## CDK5 regulatory subunit-associated protein 2 (CDK5RAP2) in Homo sapiens [Q96SN8] (entries 1 to 155 of 311)

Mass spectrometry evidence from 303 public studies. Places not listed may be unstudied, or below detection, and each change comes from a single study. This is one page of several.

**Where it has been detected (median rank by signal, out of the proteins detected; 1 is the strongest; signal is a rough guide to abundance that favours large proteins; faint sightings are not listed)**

* JJN-3 cells [no. 1100 of 8400 (1 study)]
* NALM-6 cells [no. 1200 of 8100 (1 study)]
* OCI-Ly1 cells [no. 1200 of 7900 (1 study)]
* KBM-7 cells [no. 1400 of 7500 (1 study)]
* D283 Med cells [no. 1600 of 9600 (1 study)]
* MEL202 R625G-DEG cells [no. 1500 of 7900 (1 study)]
* fibroblasts (Homo sapiens with Human betaherpesvirus 5) [no. 1400 of 6900 (1 study)]
* K029A cells [no. 1600 of 6600 (1 study)]
* LM2 cells [no. 1700 of 7400 (1 study)]
* NCI-H929 cells [no. 2000 of 8500 (1 study)]
* prostate cancer organoids [no. 1800 of 7100 (1 study)]
* 1321N1 cells [no. 2300 of 11000 (1 study)]
* glioblastoma cells [no. 1700 of 5400 (2 studies, 1100 to 2200)]
* THP-1 macrophages (Homo sapiens with Vaccinia virus) [no. 1900 of 7200 (1 study)]
* fibroblasts (Homo sapiens with human cytomegalovirus) [no. 1900 of 6600 (1 study)]
* HFFF-TERT fibroblasts (Homo sapiens with human cytomegalovirus) [no. 2100 of 7300 (1 study)]
* cancer cell lines [no. 2100 of 7300 (1 study)]
* RC-K8 cells [no. 2200 of 7800 (1 study)]
* HFFF-TERT fibroblasts (Homo sapiens with Human betaherpesvirus 5) [no. 2100 of 7000 (2 studies, 1200 to 3100)]
* Ewing sarcoma cells [no. 2300 of 7300 (1 study)]
* SK-MEL-28 cells [no. 2900 of 11000 (1 study)]
* germinal vesicle oocytes [no. 2200 of 6000 (1 study)]
* BT-549 cells [no. 2400 of 7200 (2 studies, 1900 to 2900)]
* 2-cell embryo [no. 2200 of 6100 (1 study)]
* skeletal muscle fibers [no. 1400 of 2400 (1 study)]
* HFFF2 cells (Homo sapiens with Human betaherpesvirus 5) [no. 2400 of 6800 (1 study)]
* mesenchymal stem cells [no. 2500 of 6900 (2 studies, 2200 to 2700)]
* embryoid bodies [no. 2600 of 7200 (1 study)]
* SW620 cells [no. 2700 of 7900 (1 study)]
* VCaP cells [no. 2500 of 7100 (1 study)]
* TIG-3 cells [no. 2500 of 6700 (1 study)]
* LS180 cells [no. 3200 of 11000 (1 study)]
* SaOS-2 cells [no. 2600 of 7000 (1 study)]
* OVCAR-8 cells [no. 2500 of 6300 (2 studies, 2200 to 2800)]
* bone marrow plasma cells [no. 2300 of 4900 (2 studies, 450 to 4100)]
* cultured breast cell line [no. 2700 of 6900 (1 study)]
* Caco-2 cells [no. 2700 of 7100 (2 studies, 1000 to 4500)]
* CD34+ hematopoietic stem/progenitor cells [no. 2700 of 7000 (1 study)]
* PNT1A cells [no. 2400 of 5300 (1 study)]
* HEK293T cells [no. 2800 of 7200 (15 studies, middle half 2500 to 4000)]
* T47D cells [no. 2600 of 6200 (2 studies, 2400 to 2900)]
* fibroblasts (Homo sapiens with Murine respirovirus) [no. 2900 of 7300 (1 study)]
* RPE-1 cells [no. 2300 of 4600 (1 study)]
* fibroblasts [no. 2900 of 7300 (3 studies, 2000 to 4800)]
* urothelial cells (Homo sapiens with BK polyomavirus) [no. 3000 of 7500 (1 study)]
* 22Rv1 cells [no. 2700 of 6000 (3 studies, 2600 to 3300)]
* MAST109 cells [no. 3300 of 8700 (1 study)]
* SK-MEL-239 cells [no. 2400 of 4700 (1 study)]
* Hs 578T cells [no. 2600 of 5500 (1 study)]
* Mast97 cells [no. 3300 of 8700 (1 study)]
* HFFF-TERT fibroblasts (Homo sapiens with Vaccinia virus) [no. 3000 of 6900 (2 studies, 2800 to 3100)]
* HT-1080 cells [no. 3300 of 8500 (2 studies, 3000 to 3600)]
* renal proximal tubular epithelial cells (Homo sapiens with BK polyomavirus) [no. 3100 of 7500 (1 study)]
* urothelial cells [no. 3100 of 7500 (1 study)]
* ARPE-19 cells [no. 3300 of 8300 (1 study)]
* THP-1 cells [no. 2800 of 5900 (3 studies, 2700 to 3100)]
* MDA-MB-231-LM2 cells [no. 2800 of 5600 (1 study)]
* T-ALL cells [no. 3200 of 7500 (1 study)]
* SK-MEL-2 cells [no. 3000 of 6600 (1 study)]
* hepatocytes [no. 2700 of 5200 (2 studies, 2500 to 2900)]
* HFFF-TERT fibroblasts [no. 3100 of 6900 (2 studies, 3000 to 3300)]
* SH-SY5Y cells [no. 3500 of 8400 (9 studies, middle half 3000 to 3900)]
* renal proximal tubular epithelial cells [no. 3300 of 7500 (1 study)]
* iPSC-derived neural cells [no. 3500 of 8300 (1 study)]
* BeWo b30 cells [no. 2200 of 3300 (1 study)]
* mesangial cells [no. 3200 of 6800 (1 study)]
* Hep3B2.1-7 cells [no. 3200 of 6600 (1 study)]
* HL-60 cells [no. 3000 of 5900 (1 study)]
* 293T cells [no. 3400 of 7600 (1 study)]
* HaCaT cells [no. 3600 of 8400 (3 studies, 3300 to 6600)]
* 293T cells (Homo sapiens with Severe acute respiratory syndrome coronavirus 2) [no. 3400 of 7600 (1 study)]
* K562 cells [no. 3200 of 6500 (14 studies, middle half 2500 to 3700)]
* NCI-H660 cells [no. 3900 of 9500 (1 study)]
* MCF7 and T47D cells [no. 3400 of 7400 (1 study)]
* SUM159PT cells [no. 3200 of 6400 (2 studies, 3000 to 3400)]
* RKO cells [no. 3400 of 7000 (1 study)]
* blastocyst [no. 3100 of 5800 (1 study)]
* Huh7 cells (Homo sapiens with Severe acute respiratory syndrome coronavirus 2) [no. 3500 of 7600 (1 study)]
* RCC4 cells [no. 3200 of 6300 (1 study)]
* Flp-In T-REx 293 cells [no. 3700 of 8300 (1 study)]
* LNCaP AI cells [no. 3400 of 6700 (1 study)]
* BE(2)-C cells [no. 3000 of 5400 (2 studies, 1200 to 4800)]
* BT-20 cells [no. 3700 of 8100 (1 study)]
* KCNR cells [no. 3900 of 8700 (1 study)]
* hCMEC/D3 cells [no. 3100 of 5500 (2 studies, 1400 to 4700)]
* iPSC-derived neurons [no. 3300 of 6300 (2 studies, 1500 to 5000)]
* Huh7 cells [no. 3600 of 7400 (7 studies, 2200 to 4600)]
* A549 cells (Homo sapiens with Simian adenovirus Y25 with Severe acute respiratory syndrome coronavirus 2) [no. 3300 of 6400 (1 study)]
* iPSC-derived microglia [no. 3400 of 6500 (1 study)]
* iPSC-derived astrocytes (Homo sapiens with JC polyomavirus) [no. 3600 of 7600 (1 study)]
* pancreatic duct-like organoids [no. 2600 of 3900 (1 study)]
* A549-ACE2 cells (Homo sapiens with Severe acute respiratory syndrome-related coronavirus) [no. 3200 of 5700 (1 study)]
* Ramos cells [no. 3500 of 6800 (1 study)]
* naive pluripotent stem cells [no. 2800 of 4300 (1 study)]
* CD4+ T cells [no. 3700 of 7700 (1 study)]
* embryonic stem cells [no. 4000 of 9000 (3 studies, 3600 to 4400)]
* ovarian tumor [no. 3800 of 8100 (2 studies, 2500 to 5200)]
* DAOY cells [no. 3600 of 7000 (1 study)]
* MOLT-4 cells [no. 3200 of 5600 (2 studies, 2700 to 3700)]
* HEL cells [no. 3200 of 5500 (1 study)]
* MM.1S cells [no. 3600 of 7000 (3 studies, 970 to 4700)]
* NCI-H2030 cells [no. 3400 of 6200 (1 study)]
* melanoma cells [no. 3800 of 7400 (1 study)]
* HepG2 cells [no. 3900 of 8200 (3 studies, 2600 to 5800)]
* MDA-MB-468 cells [no. 3600 of 6700 (3 studies, 3100 to 3800)]
* iPSC-derived midbrain progenitor cells [no. 3600 of 6700 (1 study)]
* MCF7 cells [no. 3600 of 6900 (9 studies, middle half 2600 to 4000)]
* HaCaT cells (Homo sapiens with Human alphaherpesvirus 1) [no. 3300 of 5800 (1 study)]
* dermal microvascular endothelial cells [no. 3600 of 6700 (2 studies, 2900 to 4400)]
* valve interstitial cells [no. 3900 of 7600 (1 study)]
* cervical squamous cell carcinoma cells [no. 3600 of 6300 (1 study)]
* HCT116 cells [no. 4000 of 7800 (9 studies, middle half 2700 to 4400)]
* SK-N-BE(2) cells [no. 3500 of 6000 (1 study)]
* Jurkat cells [no. 3600 of 6500 (11 studies, middle half 2100 to 4300)]
* A375 cells [no. 3600 of 6200 (5 studies, 2300 to 4600)]
* hTERT RPE-1 cells [no. 4000 of 7800 (2 studies, 3800 to 4200)]
* TEX cells [no. 3700 of 6800 (1 study)]
* pericytes [no. 3700 of 6500 (1 study)]
* prostate cancer cells [no. 4200 of 8400 (2 studies, 3600 to 4700)]
* LP-1 cells [no. 4200 of 8100 (1 study)]
* giant cell tumor of bone cells [no. 3900 of 7000 (1 study)]
* U2OS cells [no. 4000 of 7600 (7 studies, 1700 to 6900)]
* iPSC-derived myoblasts [no. 3500 of 5700 (1 study)]
* SEM cells [no. 4200 of 8100 (1 study)]
* A549-ACE2 cells (Homo sapiens with Severe acute respiratory syndrome coronavirus 2) [no. 3600 of 6000 (2 studies, 3000 to 4200)]
* soleus muscle [no. 3500 of 5800 (1 study)]
* HFFF2 cells [no. 3800 of 6700 (1 study)]
* SW480 cells [no. 4200 of 8200 (4 studies, 2600 to 5800)]
* osteosarcoma cells [no. 3900 of 7100 (1 study)]
* SK-BR-3 cells [no. 3500 of 5700 (2 studies, 3400 to 3600)]
* induced pluripotent stem cells [no. 4200 of 7900 (4 studies, 2900 to 5200)]
* MIA PaCa-2 cells [no. 3900 of 7000 (1 study)]
* GAMG cells [no. 3900 of 7000 (2 studies, 3100 to 4700)]
* OPM-2 cells [no. 4300 of 8100 (1 study)]
* SNU-423 cells [no. 3900 of 6600 (1 study)]
* WM239A cells [no. 4000 of 7200 (1 study)]
* HEK293 cells [no. 4100 of 7200 (15 studies, middle half 3300 to 4600)]
* articular chondrocytes [no. 4100 of 7200 (1 study)]
* ovarian clear cell carcinoma cells [no. 3700 of 6100 (1 study)]
* Merkel cell carcinoma xenograft tumor (Homo sapiens with Mus musculus) [no. 5000 of 11000 (1 study)]
* kidney tubular epithelial cells [no. 4600 of 9200 (1 study)]
* A549-ACE2 cells [no. 3700 of 6000 (2 studies)]
* A549 cells [no. 4200 of 7400 (10 studies, middle half 3900 to 5200)]
* AC16 cells [no. 3900 of 6500 (2 studies, 3200 to 4600)]
* Ishikawa cells [no. 4000 of 6800 (1 study)]
* LNCaP cells [no. 4600 of 8800 (1 study)]
* IMR-90 cells [no. 4500 of 8500 (1 study)]
* PANC-1 cells [no. 4500 of 8400 (3 studies, 3800 to 4900)]
* HAP1 cells [no. 4200 of 7200 (8 studies, middle half 3400 to 4600)]
* MOLM-13 cells [no. 4100 of 6600 (2 studies, 1600 to 6500)]
* PC-3 cells [no. 4200 of 7100 (2 studies, 3100 to 5300)]
* U937 cells [no. 4300 of 7300 (1 study)]
* GSC456 glioblastoma stem cells [no. 4200 of 7000 (1 study)]
* foreskin fibroblasts [no. 4300 of 7200 (1 study)]
* transplanted colon organoids [no. 4100 of 6700 (1 study)]